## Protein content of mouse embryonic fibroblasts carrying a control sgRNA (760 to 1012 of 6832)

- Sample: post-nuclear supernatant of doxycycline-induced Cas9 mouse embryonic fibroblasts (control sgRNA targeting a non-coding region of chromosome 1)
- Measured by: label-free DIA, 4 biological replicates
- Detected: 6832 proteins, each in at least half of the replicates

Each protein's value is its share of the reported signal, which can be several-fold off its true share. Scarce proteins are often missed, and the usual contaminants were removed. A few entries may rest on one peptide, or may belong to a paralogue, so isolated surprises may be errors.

AP-2 complex subunit mu (Ap2m1): 0.02%; 2-oxoglutarate dehydrogenase complex component E1 (Ogdh): 0.02%; Peptidyl-prolyl cis-trans isomerase FKBP2 (Fkbp2): 0.02%; Heterogeneous nuclear ribonucleoproteins C1/C2 (Hnrnpc): 0.02%; Deoxyuridine 5'-triphosphate nucleotidohydrolase (Dut): 0.02%; Probable ATP-dependent RNA helicase DDX6 (Ddx6): 0.02%; Chromobox protein homolog 3 (Cbx3): 0.02%; DAZ-associated protein 1 (Dazap1): 0.02%; Peptidyl-prolyl cis-trans isomerase FKBP10 (Fkbp10): 0.02%; X-ray repair cross-complementing protein 5 (Xrcc5): 0.02%; Splicing factor 1 (Sf1): 0.02%; BOS complex subunit NOMO1 (Nomo1): 0.02%; DNA damage-binding protein 1 (Ddb1): 0.02%; NudC domain-containing protein 1 (Nudcd1): 0.02%; Histone acetyltransferase type B catalytic subunit (Hat1): 0.02%; ATP synthase F(1) complex subunit epsilon, mitochondrial (Atp5f1e): 0.02%; DnaJ homolog subfamily B member 11 (Dnajb11): 0.02%.
Hsp90 co-chaperone Cdc37 (Cdc37): 0.02%; RNA helicase (Ddx23): 0.02%; Ras-related protein Rab-18 (Rab18): 0.02%; Aspartate aminotransferase, cytoplasmic (Got1): 0.02%; Thioredoxin-dependent peroxide reductase, mitochondrial (Prdx3): 0.019%; Developmentally-regulated GTP-binding protein 2 (Drg2): 0.019%; Dihydrolipoyl dehydrogenase, mitochondrial (Dld): 0.019%; Polyadenylate-binding protein (Pabpc4): 0.019%; Probable ATP-dependent RNA helicase DDX17 (Ddx17): 0.019%; SUMO-conjugating enzyme UBC9 (Ube2i): 0.019%; Chloride intracellular channel protein 4 (Clic4): 0.019%; Peroxisomal multifunctional enzyme type 2 (Hsd17b4): 0.019%; Zinc transporter SLC39A7 (Slc39a7): 0.019%; Exosome complex exonuclease RRP44 (Dis3): 0.019%; MICOS complex subunit Mic60 (Immt): 0.019%; Ceramide synthase 2 (Cers2): 0.019%; Glutaredoxin-3 (Glrx3): 0.019%.
Hydroxyacyl-coenzyme A dehydrogenase, mitochondrial (Hadh): 0.019%; 26S proteasome non-ATPase regulatory subunit 8 (Psmd8): 0.019%; Exosome RNA helicase MTR4 (Mtrex): 0.019%; NADPH--cytochrome P450 reductase (Por): 0.019%; Hypoxanthine-guanine phosphoribosyltransferase (Hprt1): 0.019%; Serine/arginine repetitive matrix protein 1 (Srrm1): 0.019%; ATP synthase F(0) complex subunit g, mitochondrial (Atp5mg): 0.019%; Eukaryotic translation initiation factor 4E (Eif4e): 0.019%; Lymphocyte antigen 75 (Ly75): 0.019%; Aldo-keto reductase family 1 member B1 (Akr1b1): 0.019%; COP9 signalosome complex subunit 6 (Cops6): 0.019%; FERM, ARHGEF and pleckstrin domain-containing protein 2 (Farp2): 0.019%; STE20-like serine/threonine-protein kinase (Slk): 0.019%; Leucine-rich PPR motif-containing protein, mitochondrial (Lrpprc): 0.019%; AP-2 complex subunit alpha-2 (Ap2a2): 0.019%; 26S proteasome non-ATPase regulatory subunit 5 (Psmd5): 0.019%; Eukaryotic translation initiation factor 2 subunit 3, X-linked (Eif2s3x): 0.019%.
Serrate RNA effector molecule homolog (Srrt): 0.019%; Low molecular weight phosphotyrosine protein phosphatase (Acp1): 0.019%; Adenylosuccinate lyase (Adsl): 0.019%; 26S proteasome non-ATPase regulatory subunit 7 (Psmd7): 0.019%; Serine-threonine kinase receptor-associated protein (Strap): 0.019%; Sideroflexin-3 (Sfxn3): 0.019%; Unconventional myosin-Ic (Myo1c): 0.019%; Aminoacyl tRNA synthase complex-interacting multifunctional protein 2 (Aimp2): 0.019%; Large ribosomal subunit protein eL43 (Rpl37a): 0.019%; Translocation protein SEC63 homolog (Sec63): 0.019%; Pre-mRNA-splicing factor 38B (Prpf38b): 0.019%; Replication factor C subunit 3 (Rfc3): 0.019%; Dynamin-2 (Dnm2): 0.019%; Splicing factor 3B subunit 1 (Sf3b1): 0.019%; Insulin-like growth factor 2 mRNA-binding protein 2 (Igf2bp2): 0.019%; Branched-chain-amino-acid aminotransferase, cytosolic (Bcat1): 0.018%; Dystonin (Dst): 0.018%.
Cytochrome c oxidase subunit 6B1 (Cox6b1): 0.018%; Lamin-B1 (Lmnb1): 0.018%; NEDD8-conjugating enzyme Ubc12 (Ube2m): 0.018%; Probable ATP-dependent RNA helicase DDX46 (Ddx46): 0.018%; Ras-related protein Ral-B (Ralb): 0.018%; Xaa-Pro aminopeptidase 1 (Xpnpep1): 0.018%; Protein strawberry notch homolog 1 (Sbno1): 0.018%; Phenylalanine--tRNA ligase beta subunit (Farsb): 0.018%; Erlin-2 (Erlin2): 0.018%; Cleavage and polyadenylation specificity factor subunit 5 (Nudt21): 0.018%; 3-beta-hydroxysteroid-Delta(8),Delta(7)-isomerase (Ebp): 0.018%; Scaffold protein ILK (Ilk): 0.018%; Vacuolar protein sorting-associated protein 26A (Vps26a): 0.018%; Deoxynucleotidyltransferase terminal-interacting protein 2 (Dnttip2): 0.018%; Cyclin-dependent kinase 2 (Cdk2): 0.018%; NADH dehydrogenase [ubiquinone] 1 alpha subcomplex subunit 13 (Ndufa13): 0.018%; NADH-ubiquinone oxidoreductase 75 kDa subunit, mitochondrial (Ndufs1): 0.018%.
Protein Niban 2 (Niban2): 0.018%; Sphingosine-1-phosphate lyase 1 (Sgpl1): 0.018%; ADP-ribosylation factor-like protein 8B (Arl8b): 0.018%; 26S proteasome non-ATPase regulatory subunit 4 (Psmd4): 0.018%; Lanosterol 14-alpha demethylase (Cyp51a1): 0.018%; Cytoplasmic FMR1-interacting protein 1 (Cyfip1): 0.018%; UDP-glucose:glycoprotein glucosyltransferase 1 (Uggt1): 0.018%; Mitochondrial import inner membrane translocase subunit TIM50 (Timm50): 0.018%; EH domain-containing protein 1 (Ehd1): 0.018%; Spectrin alpha chain, non-erythrocytic 1 (Sptan1): 0.018%; Succinate--CoA ligase [ADP-forming] subunit beta, mitochondrial (Sucla2): 0.018%; Protein S100-A11 (S100a11): 0.018%; S-adenosylhomocysteine hydrolase-like protein 1 (Ahcyl1): 0.018%; Hepatoma-derived growth factor-related protein 2 (Hdgfl2): 0.018%; Lysosomal protective protein (Ctsa): 0.017%; DNA-directed RNA polymerase I subunit RPA43 (Polr1f): 0.017%; ATP synthase F(1) complex subunit delta, mitochondrial (Atp5f1d): 0.017%.
Nuclear pore complex protein Nup93 (Nup93): 0.017%; Nuclear factor 1 C-type (Nfic): 0.017%; Enoyl-CoA delta isomerase 1, mitochondrial (Eci1): 0.017%; Protein arginine N-methyltransferase 5 (Prmt5): 0.017%; Caveolin-1 (Cav1): 0.017%; N(G),N(G)-dimethylarginine dimethylaminohydrolase 1 (Ddah1): 0.017%; Elongator complex protein 3 (Elp3): 0.017%; Myosin light chain 1/3, skeletal muscle isoform (Myl1/Myl3): 0.017%; Mitochondrial-processing peptidase subunit beta (Pmpcb): 0.017%; DNA (cytosine-5)-methyltransferase 1 (Dnmt1): 0.017%; Nuclear autoantigenic sperm protein (Nasp): 0.017%; MYG1 exonuclease (Myg1): 0.017%; CD63 antigen (Cd63): 0.017%; Pre-mRNA-processing factor 40 homolog A (Prpf40a): 0.017%; cAMP-dependent protein kinase type I-alpha regulatory subunit (Prkar1a): 0.017%; Heterochromatin protein 1-binding protein 3 (Hp1bp3): 0.017%; RNA cytosine C(5)-methyltransferase NSUN2 (Nsun2): 0.017%.
Monocarboxylate transporter 1 (Slc16a1): 0.017%; CDGSH iron-sulfur domain-containing protein 1 (Cisd1): 0.017%; Stalled ribosome sensor GCN1 (Gcn1): 0.017%; 2,4-dienoyl-CoA reductase [(3E)-enoyl-CoA-producing], mitochondrial (Decr1): 0.017%; Exportin-1 (Xpo1): 0.017%; Host cell factor 1 (Hcfc1): 0.017%; Serine/threonine-protein phosphatase 2A 56 kDa regulatory subunit (Ppp2r5d): 0.017%; Bifunctional methylenetetrahydrofolate dehydrogenase/cyclohydrolase, mitochondrial (Mthfd2): 0.017%; Microfibrillar-associated protein 1A (Mfap1a/Mfap1b): 0.017%; PRA1 family protein 2 (Praf2): 0.017%; Importin-4 (Ipo4): 0.017%; Proteasome activator complex subunit 4 (Psme4): 0.017%; Amidophosphoribosyltransferase (Ppat): 0.017%; Nuclear pore complex protein Nup155 (Nup155): 0.016%; Very long-chain specific acyl-CoA dehydrogenase, mitochondrial (Acadvl): 0.016%; Septin-9 (Septin9): 0.016%; PEST proteolytic signal-containing nuclear protein (Pcnp): 0.016%.
RNA-binding protein 25 (Rbm25): 0.016%; Dynactin subunit 2 (Dctn2): 0.016%; Isocitrate dehydrogenase [NAD] subunit gamma 1, mitochondrial (Idh3g): 0.016%; THO complex subunit 2 (Thoc2): 0.016%; COP9 signalosome complex subunit 1 (Gps1): 0.016%; Ubiquitin carboxyl-terminal hydrolase 5 (Usp5): 0.016%; Protein-lysine 6-oxidase (Lox): 0.016%; Endoplasmic reticulum-Golgi intermediate compartment protein 1 (Ergic1): 0.016%; Dihydrofolate reductase (Dhfr): 0.016%; Cystathionine gamma-lyase (Cth): 0.016%; Ras-related protein Rab-10 (Rab10): 0.016%; Sister chromatid cohesion protein PDS5 homolog B (Pds5b): 0.016%; Tubulin-folding cofactor B (Tbcb): 0.016%; Acidic leucine-rich nuclear phosphoprotein 32 family member A (Anp32a): 0.016%; 28S rRNA (cytosine-C(5))-methyltransferase (Nop2): 0.016%; Cytochrome c oxidase subunit 5B, mitochondrial (Cox5b): 0.016%; Signal recognition particle receptor subunit beta (Srprb): 0.016%.
Structural maintenance of chromosomes protein 2 (Smc2): 0.016%; Transmembrane emp24 domain-containing protein 5 (Tmed5): 0.016%; Thioredoxin domain-containing protein 12 (Txndc12): 0.016%; NAD(P)H-hydrate epimerase (Naxe): 0.016%; Uncharacterized aarF domain-containing protein kinase 5 (Adck5): 0.016%; Small nuclear ribonucleoprotein E (Snrpe): 0.016%; Phenylalanine--tRNA ligase alpha subunit (Farsa): 0.016%; RRP12-like protein (Rrp12): 0.016%; Rab GDP dissociation inhibitor alpha (Gdi1): 0.016%; 3-hydroxyacyl-CoA dehydrogenase type-2 (Hsd17b10): 0.016%; Thymosin beta-10 (Tmsb10): 0.016%; Sodium/potassium-transporting ATPase subunit beta-3 (Atp1b3): 0.016%; Isocitrate dehydrogenase (Idh3b): 0.016%; Membrane-associated progesterone receptor component 1 (Pgrmc1): 0.016%; Glycerol-3-phosphate dehydrogenase, mitochondrial (Gpd2): 0.016%; Biglycan (Bgn): 0.016%; AP-2 complex subunit beta (Ap2b1): 0.015%.
Coronin-1B (Coro1b): 0.015%; NADH dehydrogenase [ubiquinone] iron-sulfur protein 3, mitochondrial (Ndufs3): 0.015%; Very-long-chain enoyl-CoA reductase (Tecr): 0.015%; Methylosome protein WDR77 (Wdr77): 0.015%; Transcription elongation factor A protein 1 (Tcea1): 0.015%; Major vault protein (Mvp): 0.015%; Short-chain specific acyl-CoA dehydrogenase, mitochondrial (Acads): 0.015%; Acyl-coenzyme A thioesterase 9, mitochondrial (Acot9): 0.015%; Rho GTPase-activating protein 28 (Arhgap28): 0.015%; Platelet-activating factor acetylhydrolase IB subunit beta (Pafah1b1): 0.015%; Serine/threonine-protein kinase PAK 2 (Pak2): 0.015%; Secretory carrier-associated membrane protein 3 (Scamp3): 0.015%; DNA-directed RNA polymerase II subunit RPB9 (Polr2i): 0.015%; Nucleoplasmin-3 (Npm3): 0.015%; Mitogen-activated protein kinase 15 (Mapk15): 0.015%; Galactokinase (Galk1): 0.015%; Guanine nucleotide-binding protein subunit alpha-11 (Gna11): 0.015%.
Succinate--CoA ligase [ADP/GDP-forming] subunit alpha, mitochondrial (Suclg1): 0.015%; Transmembrane protein 33 (Tmem33): 0.015%; Protein kinase C and casein kinase substrate in neurons protein 2 (Pacsin2): 0.015%; CD44 antigen (Cd44): 0.015%; Importin subunit alpha-4 (Kpna3): 0.015%; Tubulin--tyrosine ligase-like protein 12 (Ttll12): 0.015%; Peptidyl-prolyl cis-trans isomerase G (Ppig): 0.015%; Rho guanine nucleotide exchange factor 2 (Arhgef2): 0.015%; Pre-mRNA-processing-splicing factor 8 (Prpf8): 0.015%; La-related protein 1 (Larp1): 0.015%; Kinesin-1 heavy chain (Kif5b): 0.015%; Mitochondrial 2-oxoglutarate/malate carrier protein (Slc25a11): 0.015%; Epoxide hydrolase 1 (Ephx1): 0.015%; Transmembrane 9 superfamily member 2 (Tm9sf2): 0.015%; Adenosine kinase (Adk): 0.015%; Rho GTPase-activating protein 1 (Arhgap1): 0.015%; TBC1 domain family member 15 (Tbc1d15): 0.015%.
DNA ligase 1 (Lig1): 0.015%; Emerin (Emd): 0.015%; Inosine triphosphate pyrophosphatase (Itpa): 0.015%; V-type proton ATPase catalytic subunit A (Atp6v1a): 0.015%; Protein PRRC2C (Prrc2c): 0.015%; Ras-related protein Rab-32 (Rab32): 0.015%; U1 small nuclear ribonucleoprotein A (Snrpa): 0.015%; Ataxin-2-like protein (Atxn2l): 0.015%; Cell division cycle and apoptosis regulator protein 1 (Ccar1): 0.014%; Splicing factor 3A subunit 1 (Sf3a1): 0.014%; Translocon-associated protein subunit gamma (Ssr3): 0.014%; Carbonyl reductase [NADPH] 2 (Cbr2): 0.014%; Leukotriene A-4 hydrolase (Lta4h): 0.014%; Guanine nucleotide-binding protein-like 3 (Gnl3): 0.014%; Elongation factor G, mitochondrial (Gfm1): 0.014%; Insulin-like growth factor 2 mRNA-binding protein 3 (Igf2bp3): 0.014%; Titin (Ttn): 0.014%.
116 kDa U5 small nuclear ribonucleoprotein component (Eftud2): 0.014%; Long-chain specific acyl-CoA dehydrogenase, mitochondrial (Acadl): 0.014%; SUMO-activating enzyme subunit 1 (Sae1): 0.014%; DnaJ homolog subfamily A member 2 (Dnaja2): 0.014%; Succinate dehydrogenase [ubiquinone] iron-sulfur subunit, mitochondrial (Sdhb): 0.014%; Annexin A7 (Anxa7): 0.014%; U2 small nuclear ribonucleoprotein A' (Snrpa1): 0.014%; Heterogeneous nuclear ribonucleoprotein L (Hnrnpl): 0.014%; Proteasome activator complex subunit 3 (Psme3): 0.014%; Catechol O-methyltransferase (Comt): 0.014%; Lon protease homolog, mitochondrial (Lonp1): 0.014%; Small nuclear ribonucleoprotein G (Snrpg): 0.014%; RNA-binding protein with serine-rich domain 1 (Rnps1): 0.014%; SPARC (Sparc): 0.014%; Cystatin-B (Cstb): 0.014%; Dual specificity mitogen-activated protein kinase kinase 2 (Map2k2): 0.014%; Interferon gamma receptor 1 (Ifngr1): 0.014%.
Ras-related protein R-Ras2 (Rras2): 0.014%; Pyridoxal-dependent decarboxylase domain-containing protein 1 (Pdxdc1): 0.014%; SUMO-activating enzyme subunit 2 (Uba2): 0.014%; NADH dehydrogenase [ubiquinone] 1 beta subcomplex subunit 10 (Ndufb10): 0.014%; La-related protein 7 (Larp7): 0.014%; Ras GTPase-activating protein-binding protein 2 (G3bp2): 0.014%; Hydroxymethylglutaryl-CoA synthase, cytoplasmic (Hmgcs1): 0.014%; Uncharacterized protein C1orf198 homolog (Q8C3W1): 0.014%; Biliverdin reductase A (Blvra): 0.014%; Vesicle-associated membrane protein-associated protein B (Vapb): 0.014%; Polyadenylate-binding protein 2 (Pabpn1): 0.014%; Phosphatidylinositol transfer protein beta isoform (Pitpnb): 0.014%; Elongin-B (Elob): 0.014%; DNA polymerase delta catalytic subunit (Pold1): 0.014%; Copine-3 (Cpne3): 0.014%.